# Protein content of cerebral cortex synaptosomes from adult male wild-type mice [1-268 of 8054]

Synaptosomes are pinched-off nerve terminals that reseal during gentle homogenisation of brain tissue. Here they were pelleted from adult mouse cortex by differential centrifugation, as the crude fraction that sediments at medium speed after nuclei are removed. These wild-type animals were the controls in a study of mice lacking Chordin-like 1 (Chrdl1), a BMP antagonist secreted by astrocytes that influences synapse maturation.

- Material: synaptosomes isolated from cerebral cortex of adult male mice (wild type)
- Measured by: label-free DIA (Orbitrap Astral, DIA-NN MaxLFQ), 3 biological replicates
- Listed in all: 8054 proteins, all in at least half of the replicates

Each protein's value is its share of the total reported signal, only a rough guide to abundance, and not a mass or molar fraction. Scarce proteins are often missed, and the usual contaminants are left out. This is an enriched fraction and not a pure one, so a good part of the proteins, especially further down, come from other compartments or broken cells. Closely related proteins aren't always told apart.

Actb (Actin, cytoplasmic 1): 30000 ppm, known location: cytoplasm and cytoskeleton; Actg1 (Actin, cytoplasmic 2): 17000 ppm, known location: cytoplasm and cytoskeleton; Gapdh (Glyceraldehyde-3-phosphate dehydrogenase): 17000 ppm, known location: cytoplasm and cytosol; Tubb3 (Tubulin beta-3 chain): 16000 ppm, known location: cytoplasm and cytoskeleton; Tuba1c (Tubulin alpha-1C chain): 14000 ppm, known location: cytoplasm and cytoskeleton; Atp1b1 (Sodium/potassium-transporting ATPase subunit beta-1): 10000 ppm, known location: cell membrane and apical cell membrane; Tuba4a (Tubulin alpha-4A chain): 10000 ppm, known location: cytoplasm and cytoskeleton; Atp1a3 (Sodium/potassium-transporting ATPase subunit alpha-3): 9800 ppm, known location: cell membrane; Tubb5 (Tubulin beta-5 chain): 9300 ppm, known location: cytoplasm and cytoskeleton; Tubb4a (Tubulin beta-4A chain): 8800 ppm, known location: cytoplasm and cytoskeleton.
Ywhae (14-3-3 protein epsilon): 8400 ppm, known location: nucleus and cytoplasm; Slc25a4 (ADP/ATP translocase 1): 8200 ppm, known location: mitochondrion and membrane; Aldoa (Fructose-bisphosphate aldolase A): 7700 ppm, known location: cytoplasm and myofibril; Thy1 (Thy-1 membrane glycoprotein): 7700 ppm, known location: cell membrane; Ckb (Creatine kinase B-type): 7300 ppm, known location: cytoplasm and cytosol; Mdh2 (Malate dehydrogenase, mitochondrial): 6800 ppm, known location: mitochondrion; Camk2a (Calcium/calmodulin-dependent protein kinase type II subunit alpha): 6800 ppm, known location: cytoplasm and synapse; Atp5f1b (ATP synthase F(1) complex catalytic subunit beta, mitochondrial): 6800 ppm, known location: mitochondrion; Plp1 (Myelin proteolipid protein): 6300 ppm, known location: cell membrane and myelin membrane; Tubb2a (Tubulin beta-2A chain): 5800 ppm, known location: cytoplasm and cytoskeleton.
Ywhaz (14-3-3 protein zeta/delta): 5800 ppm, known location: cytoplasm and melanosome; Slc1a2 (Excitatory amino acid transporter 2): 5600 ppm, known location: cell membrane; Glul (Glutamine synthetase): 5600 ppm, known location: cytoplasm and cytosol; Dpysl2 (Dihydropyrimidinase-related protein 2): 5400 ppm, known location: cytoplasm and cytosol; Atp5f1a (ATP synthase F(1) complex subunit alpha, mitochondrial): 5000 ppm, known location: mitochondrion and cell membrane; Gnb1 (Guanine nucleotide-binding protein G(I)/G(S)/G(T) subunit beta-1): 4800 ppm; Tubb4b (Tubulin beta-4B chain): 4700 ppm, known location: cytoplasm and cytoskeleton; Syn1 (Synapsin-1): 4600 ppm, known location: synapse and Golgi; Tubb6 (Tubulin beta-6 chain): 4500 ppm, known location: cytoplasm and cytoskeleton; Mbp (Myelin basic protein): 4400 ppm, known location: myelin membrane and cytoplasm.
Ywhah (14-3-3 protein eta): 4400 ppm, known location: cytoplasm; Syp (Synaptophysin): 4200 ppm, known location: cytoplasmic vesicle and secretory vesicle; Gpm6a (Neuronal membrane glycoprotein M6-a): 4200 ppm, known location: cell membrane and cell projection; Gnao1 (Guanine nucleotide-binding protein G(o) subunit alpha): 4200 ppm, known location: cell membrane and membrane; Pkm (Pyruvate kinase PKM): 4200 ppm, known location: cytoplasm and nucleus; Aldoc (Fructose-bisphosphate aldolase C): 4100 ppm; Stxbp1 (Syntaxin-binding protein 1): 4000 ppm, known location: cytoplasm and cytosol; Mdh1 (Malate dehydrogenase, cytoplasmic): 4000 ppm, known location: cytoplasm and cytosol; Vdac1 (Non-selective voltage-gated ion channel VDAC1): 3900 ppm, known location: mitochondrion and cell membrane; Got2 (Aspartate aminotransferase, mitochondrial): 3800 ppm, known location: mitochondrion and cell membrane.
Syt1 (Synaptotagmin-1): 3800 ppm, known location: cytoplasmic vesicle and secretory vesicle membrane; Eno1 (Alpha-enolase): 3500 ppm, known location: cytoplasm and cell membrane; Hspa8 (Heat shock cognate 71 kDa protein): 3500 ppm, known location: cytoplasm and melanosome; Cltc (Clathrin heavy chain 1): 3300 ppm, known location: cytoplasmic vesicle membrane and membrane; Cnp (2',3'-cyclic-nucleotide 3'-phosphodiesterase): 3300 ppm, known location: membrane and melanosome; Eef1a1 (Elongation factor 1-alpha 1): 3200 ppm, known location: cytoplasm and nucleus; Mtco2 (Cytochrome c oxidase subunit 2): 3000 ppm, known location: mitochondrion; Slc25a3 (Solute carrier family 25 member 3): 3000 ppm, known location: mitochondrion; Aco2 (Aconitate hydratase, mitochondrial): 2900 ppm, known location: mitochondrion; Cfl1 (Cofilin-1): 2900 ppm, known location: nucleus and cytoplasm.
Tuba3a (Tubulin alpha-3 chain): 2800 ppm, known location: cytoplasm and cytoskeleton; Pgk1 (Phosphoglycerate kinase 1): 2800 ppm, known location: cytoplasm and cytosol; Nsf (Vesicle-fusing ATPase): 2800 ppm, known location: cytoplasm; Sptan1 (Spectrin alpha chain, non-erythrocytic 1): 2700 ppm, known location: cytoplasm and cytoskeleton; Syn2 (Synapsin-2): 2500 ppm, known location: synapse; Slc1a3 (Excitatory amino acid transporter 1): 2500 ppm, known location: cell membrane; Atp1a1 (Sodium/potassium-transporting ATPase subunit alpha-1): 2500 ppm, known location: cell membrane and basolateral cell membrane; Tpi1 (Triosephosphate isomerase): 2500 ppm, known location: cytoplasm; Stx1b (Syntaxin-1B): 2400 ppm, known location: membrane; Dnm1 (Dynamin-1): 2400 ppm, known location: cell membrane and membrane.
Atp5po (ATP synthase peripheral stalk subunit OSCP, mitochondrial): 2400 ppm, known location: mitochondrion; Ywhag (14-3-3 protein gamma): 2400 ppm, known location: cytoplasm and cytosol; Cs (Citrate synthase, mitochondrial): 2400 ppm, known location: mitochondrion; Ppia (Peptidyl-prolyl cis-trans isomerase A): 2300 ppm, known location: cytoplasm and secreted; Trap1 (Heat shock protein 75 kDa, mitochondrial): 2300 ppm, known location: mitochondrion; Rab3c (Ras-related protein Rab-3C): 2300 ppm, known location: cell membrane; Rps27a (Ubiquitin-ribosomal protein eS31 fusion protein): 2300 ppm, known location: cytoplasm and nucleus; Pgam1 (Phosphoglycerate mutase 1): 2200 ppm; Idh3a (Isocitrate dehydrogenase [NAD] subunit alpha, mitochondrial): 2200 ppm, known location: mitochondrion; Rab3a (Ras-related protein Rab-3A): 2100 ppm, known location: cytoplasm and cytosol.
Ckmt1 (Creatine kinase U-type, mitochondrial): 2100 ppm, known location: mitochondrion; Ldhb (L-lactate dehydrogenase B chain): 2000 ppm, known location: cytoplasm and mitochondrion; Vdac2 (Non-selective voltage-gated ion channel VDAC2): 2000 ppm, known location: mitochondrion and membrane; Atp6v1a (V-type proton ATPase catalytic subunit A): 2000 ppm, known location: cytoplasm and cytosol; Slc25a5 (ADP/ATP translocase 2): 1900 ppm, known location: mitochondrion and membrane; Rtn3 (Reticulon-3): 1900 ppm, known location: endoplasmic reticulum and Golgi; Pdha1 (Pyruvate dehydrogenase E1 component subunit alpha, somatic form, mitochondrial): 1900 ppm, known location: mitochondrion; Uchl1 (Ubiquitin carboxyl-terminal hydrolase isozyme L1): 1900 ppm, known location: cytoplasm and endoplasmic reticulum; Gpi (Glucose-6-phosphate isomerase): 1900 ppm, known location: cytoplasm and secreted; Arf5 (ADP-ribosylation factor 5): 1800 ppm, known location: Golgi and cytoplasm.
Hspd1 (60 kDa heat shock protein, mitochondrial): 1700 ppm, known location: mitochondrion; Eno2 (Gamma-enolase): 1700 ppm, known location: cytoplasm and cell membrane; Uqcrc2 (Cytochrome b-c1 complex subunit 2, mitochondrial): 1700 ppm, known location: mitochondrion; Ppp3ca (Protein phosphatase 3 catalytic subunit alpha): 1600 ppm, known location: cytoplasm and cell membrane; Snap25 (Synaptosomal-associated protein 25): 1600 ppm, known location: cytoplasm and perinuclear region; Cycs (Cytochrome c, somatic): 1600 ppm, known location: mitochondrion; Atp2b2 (Plasma membrane calcium-transporting ATPase 2): 1600 ppm, known location: cell membrane and apical cell membrane; Pebp1 (Phosphatidylethanolamine-binding protein 1): 1600 ppm, known location: cytoplasm; Abat (4-aminobutyrate aminotransferase, mitochondrial): 1600 ppm, known location: mitochondrion; Atp1a2 (Sodium/potassium-transporting ATPase subunit alpha-2): 1600 ppm, known location: membrane and cell membrane.
Got1 (Aspartate aminotransferase, cytoplasmic): 1500 ppm, known location: cytoplasm; Arf1 (ADP-ribosylation factor 1): 1500 ppm, known location: Golgi and synapse; Hsp90b1 (Endoplasmin): 1500 ppm, known location: endoplasmic reticulum and sarcoplasmic reticulum lumen; Ap2a2 (AP-2 complex subunit alpha-2): 1500 ppm, known location: cell membrane and membrane; Dlat (Dihydrolipoyllysine-residue acetyltransferase component of pyruvate dehydrogenase complex, mitochondrial): 1500 ppm, known location: mitochondrion; Synj1 (Synaptojanin-1): 1500 ppm, known location: cytoplasm and perinuclear region; Hk1 (Hexokinase-1): 1500 ppm, known location: mitochondrion and cytoplasm; Sh3gl2 (Endophilin-A1): 1500 ppm, known location: cytoplasm and membrane; Atp5pb (ATP synthase peripheral stalk subunit b, mitochondrial): 1500 ppm, known location: mitochondrion; Atp5f1c (ATP synthase F(1) complex subunit gamma, mitochondrial): 1400 ppm, known location: mitochondrion.
Gstm1 (Glutathione S-transferase Mu 1): 1400 ppm, known location: cytoplasm; Vamp2 (Vesicle-associated membrane protein 2): 1400 ppm, known location: cytoplasmic vesicle and secretory vesicle; Atp6v0c (V-type proton ATPase 16 kDa proteolipid subunit c): 1400 ppm, known location: cytoplasmic vesicle and clathrin-coated vesicle membrane; Atp6v1b2 (V-type proton ATPase subunit B, brain isoform): 1400 ppm, known location: apical cell membrane and melanosome; Pacsin1 (Protein kinase C and casein kinase substrate in neurons protein 1): 1400 ppm, known location: cytoplasm and cell projection; Hbb-bs: 1400 ppm; Rtn1 (Reticulon-1): 1400 ppm, known location: endoplasmic reticulum and Golgi; Hsp90aa1 (Heat shock protein HSP 90-alpha): 1400 ppm, known location: nucleus and cytoplasm; Camk2b (Calcium/calmodulin-dependent protein kinase type II subunit beta): 1300 ppm, known location: cytoplasm and cytoskeleton; Vdac3 (Non-selective voltage-gated ion channel VDAC3): 1300 ppm, known location: mitochondrion and membrane.
Sod2 (Superoxide dismutase [Mn], mitochondrial): 1300 ppm, known location: mitochondrion; Cox4i1 (Cytochrome c oxidase subunit 4 isoform 1, mitochondrial): 1300 ppm, known location: mitochondrion; Prdx5 (Peroxiredoxin-5, mitochondrial): 1300 ppm, known location: mitochondrion and cytoplasm; Dld (Dihydrolipoyl dehydrogenase, mitochondrial): 1300 ppm, known location: mitochondrion and nucleus; Gstm5 (Glutathione S-transferase Mu 5): 1300 ppm, known location: cytoplasm; Syngr1 (Synaptogyrin-1): 1300 ppm, known location: cytoplasmic vesicle and secretory vesicle; Idh3b: 1300 ppm; Septin7 (Septin-7): 1300 ppm, known location: cytoplasm and chromosome; Gstp1 (Glutathione S-transferase P 1): 1300 ppm, known location: cytoplasm and mitochondrion; Ldha (L-lactate dehydrogenase A chain): 1300 ppm, known location: cytoplasm.
Ncam1 (Neural cell adhesion molecule 1): 1200 ppm, known location: cell membrane; Syngr3 (Synaptogyrin-3): 1200 ppm, known location: cytoplasmic vesicle and secretory vesicle; Ppp2r1a (Serine/threonine-protein phosphatase 2A 65 kDa regulatory subunit A alpha isoform): 1200 ppm, known location: cytoplasm and nucleus; Nme1 (Nucleoside diphosphate kinase A): 1200 ppm, known location: cytoplasm and nucleus; Cyc1 (Cytochrome c1, heme protein, mitochondrial): 1200 ppm, known location: mitochondrion; Pdhb (Pyruvate dehydrogenase E1 component subunit beta, mitochondrial): 1200 ppm, known location: mitochondrion; Septin5 (Septin-5): 1200 ppm, known location: cytoplasm and cytoskeleton; Sv2a (Synaptic vesicle glycoprotein 2A): 1200 ppm, known location: presynapse and cytoplasmic vesicle; Uqcrc1 (Cytochrome b-c1 complex subunit 1, mitochondrial): 1200 ppm, known location: mitochondrion; Stx1a (Syntaxin-1A): 1200 ppm, known location: cytoplasmic vesicle and secretory vesicle.
Vsnl1 (Visinin-like protein 1): 1200 ppm; Gdi1 (Rab GDP dissociation inhibitor alpha): 1200 ppm, known location: cytoplasm and Golgi; Eef1a2 (Elongation factor 1-alpha 2): 1200 ppm, known location: endoplasmic reticulum; Gdi2 (Rab GDP dissociation inhibitor beta): 1200 ppm, known location: cytoplasm and membrane; Sod1 (Superoxide dismutase [Cu-Zn]): 1200 ppm, known location: cytoplasm and nucleus; Atp6v0a1 (V-type proton ATPase 116 kDa subunit a 1): 1100 ppm, known location: cytoplasmic vesicle and clathrin-coated vesicle membrane; Slc6a1 (Sodium- and chloride-dependent GABA transporter 1): 1100 ppm, known location: cell membrane and presynapse; Atp5pd (ATP synthase peripheral stalk subunit d, mitochondrial): 1100 ppm, known location: mitochondrion; Glud1 (Glutamate dehydrogenase 1, mitochondrial): 1100 ppm, known location: mitochondrion and endoplasmic reticulum; Nptn (Neuroplastin): 1100 ppm, known location: cell membrane and postsynaptic density.
Ndufa10 (NADH dehydrogenase [ubiquinone] 1 alpha subcomplex subunit 10, mitochondrial): 1100 ppm, known location: mitochondrion; Tbrg4 (FAST kinase domain-containing protein 4): 1100 ppm, known location: mitochondrion; Ap2m1 (AP-2 complex subunit mu): 1100 ppm, known location: cell membrane and membrane; Tppp (Tubulin polymerization-promoting protein): 1100 ppm, known location: Golgi and cytoplasm; Atp6v1e1 (V-type proton ATPase subunit E 1): 1100 ppm, known location: apical cell membrane and cytoplasmic vesicle; Ogdh (2-oxoglutarate dehydrogenase complex component E1): 1100 ppm, known location: mitochondrion and nucleus; Slc25a12 (Electrogenic aspartate/glutamate antiporter SLC25A12, mitochondrial): 1100 ppm, known location: mitochondrion; Ap2b1 (AP-2 complex subunit beta): 1100 ppm, known location: cell membrane and membrane; Ndufs3 (NADH dehydrogenase [ubiquinone] iron-sulfur protein 3, mitochondrial): 1100 ppm, known location: mitochondrion; Ywhab (14-3-3 protein beta/alpha): 1100 ppm, known location: cytoplasm and melanosome.
Slc25a18 (Mitochondrial glutamate carrier 2): 1000 ppm, known location: mitochondrion; Sptbn1 (Spectrin beta chain, non-erythrocytic 1): 1000 ppm, known location: cytoplasm and cytoskeleton; Acat1 (Acetyl-CoA acetyltransferase, mitochondrial): 1000 ppm, known location: mitochondrion; Ywhaq (14-3-3 protein theta): 1000 ppm, known location: cytoplasm; Snap91 (Clathrin coat assembly protein AP180): 1000 ppm, known location: cell membrane and membrane; Ca2 (Carbonic anhydrase 2): 1000 ppm, known location: cytoplasm and cell membrane; Mapt (Microtubule-associated protein tau): 990 ppm, known location: cytoplasm and cytosol; Pfkm (ATP-dependent 6-phosphofructokinase, muscle type): 990 ppm, known location: cytoplasm and cell projection; Ap2a1 (AP-2 complex subunit alpha-1): 980 ppm, known location: cell membrane and membrane; Napb (Beta-soluble NSF attachment protein): 980 ppm, known location: membrane.
Actg2 (Actin, gamma-enteric smooth muscle): 980 ppm, known location: cytoplasm and cytoskeleton; Sirpa (Tyrosine-protein phosphatase non-receptor type substrate 1): 970 ppm, known location: membrane; Septin11 (Septin-11): 970 ppm, known location: cytoplasm and cytoskeleton; Septin6 (Septin-6): 970 ppm, known location: cytoplasm and cytoskeleton; Atp6v0d1 (V-type proton ATPase subunit d 1): 970 ppm, known location: membrane and lysosome; Napg (Gamma-soluble NSF attachment protein): 970 ppm, known location: membrane and Golgi; Gpm6b (Neuronal membrane glycoprotein M6-b): 960 ppm, known location: membrane and cell membrane; Map6 (Microtubule-associated protein 6): 960 ppm, known location: cytoplasm and cytoskeleton; Prdx6 (Peroxiredoxin-6): 960 ppm, known location: cytoplasm and lysosome; Slc25a22 (Mitochondrial glutamate carrier 1): 950 ppm, known location: mitochondrion.
Rac3 (Ras-related C3 botulinum toxin substrate 3): 950 ppm, known location: cytoplasm and endomembrane system; Nefl (Neurofilament light polypeptide): 930 ppm, known location: cell projection and axon; Septin8 (Septin-8): 920 ppm, known location: cytoplasm and cytoskeleton; Hsp90ab1 (Heat shock protein HSP 90-beta): 920 ppm, known location: cytoplasm and melanosome; Slc12a6 (Solute carrier family 12 member 6): 910 ppm, known location: cell membrane and basolateral cell membrane; Atp1b2 (Sodium/potassium-transporting ATPase subunit beta-2): 910 ppm, known location: cell membrane; Atp2b1 (Plasma membrane calcium-transporting ATPase 1): 910 ppm, known location: cell membrane and basolateral cell membrane; Prdx2 (Peroxiredoxin-2): 910 ppm, known location: cytoplasm; Uqcrfs1 (Cytochrome b-c1 complex subunit Rieske, mitochondrial): 910 ppm, known location: mitochondrion; Cox6c (Cytochrome c oxidase subunit 6C): 900 ppm, known location: mitochondrion.
Rac1 (Ras-related C3 botulinum toxin substrate 1): 900 ppm, known location: cell membrane and melanosome; Ndufs1 (NADH-ubiquinone oxidoreductase 75 kDa subunit, mitochondrial): 900 ppm, known location: mitochondrion; Cntn1 (Contactin-1): 890 ppm, known location: cell membrane; Gnb4 (Guanine nucleotide-binding protein subunit beta-4): 890 ppm; Nefm (Neurofilament medium polypeptide): 890 ppm, known location: cytoplasm and cytoskeleton; Mtnd4 (NADH-ubiquinone oxidoreductase chain 4): 890 ppm, known location: mitochondrion; Ckap5 (Cytoskeleton-associated protein 5): 890 ppm, known location: cytoplasm and cytoskeleton; Cend1 (Cell cycle exit and neuronal differentiation protein 1): 880 ppm, known location: membrane; Idh3g (Isocitrate dehydrogenase [NAD] subunit gamma 1, mitochondrial): 880 ppm, known location: mitochondrion; Slc17a7 (Vesicular glutamate transporter 1): 880 ppm, known location: cytoplasmic vesicle and secretory vesicle.
Amt (Aminomethyltransferase, mitochondrial): 880 ppm, known location: mitochondrion; Actn4 (Alpha-actinin-4): 880 ppm, known location: nucleus and cytoplasm; Crmp1 (Dihydropyrimidinase-related protein 1): 870 ppm, known location: cytoplasm and cytoskeleton; Cldn11 (Claudin-11): 860 ppm, known location: cell junction and tight junction; Rps11 (Small ribosomal subunit protein uS17): 860 ppm, known location: cytoplasm and nucleus; Slc25a11 (Mitochondrial 2-oxoglutarate/malate carrier protein): 860 ppm, known location: mitochondrion; Arhgdia (Rho GDP-dissociation inhibitor 1): 850 ppm, known location: cytoplasm; Lsamp (Limbic system-associated membrane protein): 850 ppm, known location: cell membrane; Tnr (Tenascin-R): 850 ppm, known location: secreted and extracellular space; Sucla2 (Succinate--CoA ligase [ADP-forming] subunit beta, mitochondrial): 850 ppm, known location: mitochondrion.
Ndufa4 (Cytochrome c oxidase subunit NDUFA4): 840 ppm, known location: mitochondrion; Uqcrq (Cytochrome b-c1 complex subunit 8): 820 ppm, known location: mitochondrion; Atp5mg (ATP synthase F(0) complex subunit g, mitochondrial): 820 ppm, known location: mitochondrion; Hba (Hemoglobin subunit alpha): 820 ppm; Slc12a5 (Solute carrier family 12 member 5): 820 ppm, known location: cell membrane and cell projection; Wdr1 (WD repeat-containing protein 1): 810 ppm, known location: cytoplasm and cytoskeleton; Lonp1 (Lon protease homolog, mitochondrial): 810 ppm, known location: mitochondrion; Gls (Glutaminase kidney isoform, mitochondrial): 800 ppm, known location: mitochondrion and cytoplasm; Pfkp (ATP-dependent 6-phosphofructokinase, platelet type): 800 ppm, known location: cytoplasm; Rab10 (Ras-related protein Rab-10): 780 ppm, known location: cytoplasmic vesicle membrane and Golgi.
Pfn2 (Profilin-2): 780 ppm, known location: cytoplasm and cytoskeleton; Atp5mf (ATP synthase F(0) complex subunit f, mitochondrial): 780 ppm, known location: mitochondrion; Nfasc (Neurofascin): 770 ppm, known location: cell membrane; Negr1 (Neuronal growth regulator 1): 770 ppm, known location: cell membrane; Cadm3 (Cell adhesion molecule 3): 770 ppm, known location: cell membrane and cell junction; Vcp (Transitional endoplasmic reticulum ATPase): 760 ppm, known location: cytoplasm and cytosol; Ntm (Neurotrimin): 760 ppm, known location: cell membrane; Dlst (Dihydrolipoyllysine-residue succinyltransferase component of 2-oxoglutarate dehydrogenase complex, mitochondrial): 750 ppm, known location: mitochondrion and nucleus; Snca (Alpha-synuclein): 730 ppm, known location: cytoplasm and membrane; Atp6v1h (V-type proton ATPase subunit H): 730 ppm, known location: cytoplasmic vesicle and clathrin-coated vesicle membrane.
Pygb (Glycogen phosphorylase, brain form): 730 ppm; Ank2 (Ankyrin-2): 720 ppm, known location: cytoplasm and cytoskeleton; Scamp5 (Secretory carrier-associated membrane protein 5): 720 ppm, known location: cell membrane and Golgi; Septin3 (Neuronal-specific septin-3): 710 ppm, known location: cytoplasm and cytoskeleton; Suclg1 (Succinate--CoA ligase [ADP/GDP-forming] subunit alpha, mitochondrial): 710 ppm, known location: mitochondrion; Sv2b (Synaptic vesicle glycoprotein 2B): 700 ppm, known location: cytoplasmic vesicle and secretory vesicle; Atp5f1d (ATP synthase F(1) complex subunit delta, mitochondrial): 700 ppm, known location: mitochondrion; Fscn1 (Fascin): 700 ppm, known location: cytoplasm and cytosol; Gatd3 (Glutamine amidotransferase-like class 1 domain-containing protein 3, mitochondrial): 700 ppm, known location: mitochondrion; Prdx3 (Thioredoxin-dependent peroxide reductase, mitochondrial): 690 ppm, known location: mitochondrion and cytoplasm.
Ndrg2 (Protein NDRG2): 680 ppm, known location: cytoplasm and perinuclear region; Phb2 (Prohibitin-2): 680 ppm, known location: mitochondrion and cytoplasm; Dstn (Destrin): 680 ppm; Oxct1 (Succinyl-CoA:3-ketoacid coenzyme A transferase 1, mitochondrial): 680 ppm, known location: mitochondrion; Prkar2b (cAMP-dependent protein kinase type II-beta regulatory subunit): 670 ppm, known location: cytoplasm and cell membrane; Atp4a (Potassium-transporting ATPase alpha chain 1): 670 ppm, known location: apical cell membrane; Gpd2 (Glycerol-3-phosphate dehydrogenase, mitochondrial): 670 ppm, known location: mitochondrion; Atp5mc2 (ATP synthase F(0) complex subunit C2, mitochondrial): 660 ppm, known location: mitochondrion; Dynll2 (Dynein light chain 2, cytoplasmic): 660 ppm, known location: cytoplasm and cytoskeleton; Camkv (CaM kinase-like vesicle-associated protein): 660 ppm, known location: cell membrane and cytoplasmic vesicle membrane.
Ndufs8 (NADH dehydrogenase [ubiquinone] iron-sulfur protein 8, mitochondrial): 650 ppm, known location: mitochondrion; Ndufa8 (NADH dehydrogenase [ubiquinone] 1 alpha subcomplex subunit 8): 650 ppm, known location: mitochondrion; Ndufv1 (NADH dehydrogenase [ubiquinone] flavoprotein 1, mitochondrial): 650 ppm, known location: mitochondrion; Mtatp8 (ATP synthase F(0) complex subunit 8): 650 ppm, known location: mitochondrion; Add1 (Alpha-adducin): 640 ppm, known location: cytoplasm and cytoskeleton; Mtnd5 (NADH-ubiquinone oxidoreductase chain 5): 640 ppm, known location: mitochondrion; Slc8a2 (Sodium/calcium exchanger 2): 640 ppm, known location: cell membrane and basolateral cell membrane; Map1lc3a (Microtubule-associated protein 1 light chain 3 alpha): 640 ppm, known location: endomembrane system and cytoplasmic vesicle; Hspa4 (Heat shock 70 kDa protein 4): 630 ppm, known location: cytoplasm; Ahcyl1 (S-adenosylhomocysteine hydrolase-like protein 1): 630 ppm, known location: endoplasmic reticulum and cytoplasm.
Ndufa9 (NADH dehydrogenase [ubiquinone] 1 alpha subcomplex subunit 9, mitochondrial): 630 ppm, known location: mitochondrion; Fh (Fumarate hydratase, mitochondrial): 630 ppm, known location: mitochondrion and cytoplasm; Ndufs2 (NADH dehydrogenase [ubiquinone] iron-sulfur protein 2, mitochondrial): 630 ppm, known location: mitochondrion; Tufm (Elongation factor Tu, mitochondrial): 630 ppm, known location: mitochondrion; Cap1 (Adenylyl cyclase-associated protein 1): 630 ppm, known location: cell membrane; Prdx1 (Peroxiredoxin-1): 630 ppm, known location: cytoplasm; Glg1 (Golgi apparatus protein 1): 630 ppm, known location: cell membrane and Golgi; Dnajc5 (DnaJ homolog subfamily C member 5): 630 ppm, known location: cytoplasm and cytosol; Rab1a (Ras-related protein Rab-1A): 620 ppm, known location: Golgi and endoplasmic reticulum; Mog (Myelin-oligodendrocyte glycoprotein): 620 ppm, known location: membrane.
Rab3d (Ras-related protein Rab-3D): 620 ppm, known location: cell membrane; H2ax (Histone H2AX): 610 ppm, known location: nucleus and chromosome; Syngap1 (Ras/Rap GTPase-activating protein SynGAP): 610 ppm, known location: membrane and synapse; Cit (Citron Rho-interacting kinase): 610 ppm, known location: cytoplasm; Gnai1 (Guanine nucleotide-binding protein G(i) subunit alpha-1): 610 ppm, known location: nucleus and cytoplasm; Sepsecs (O-phosphoseryl-tRNA(Sec) selenium transferase): 600 ppm, known location: cytoplasm; Rab5c (Ras-related protein Rab-5C): 600 ppm, known location: cell membrane and early endosome membrane; Nckap1 (Nck-associated protein 1): 600 ppm, known location: cell membrane and cell projection.

Presynaptic vesicle proteins such as synapsin-1, synaptophysin, synaptotagmin-1 and Munc18-1 (Stxbp1) rank high, as do the neuronal Na+/K+-ATPase subunits. Mitochondrial proteins (ATP synthase, ADP/ATP translocase, malate dehydrogenase 2) and myelin proteins (PLP1, MBP, CNP) are also prominent. This is expected for a crude pellet that also collects free mitochondria and myelin fragments, along with astrocytic components such as the glutamate transporter Slc1a2 and glutamine synthetase.